# OsJ_03216 (Uncharacterized protein), Oryza sativa [A2ZX44]

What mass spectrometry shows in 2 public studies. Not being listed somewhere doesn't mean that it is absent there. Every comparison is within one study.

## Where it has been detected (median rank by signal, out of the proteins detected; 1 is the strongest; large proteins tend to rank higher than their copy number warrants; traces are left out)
• leaf; no. 3300 of 7700 (2 studies, 2900 to 3700)
• seed; no. 3500 of 6000 (1 study)

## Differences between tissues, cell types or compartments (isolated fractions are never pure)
• Oryza sativa; seed vs leaf: 1.5-fold lower (n=3)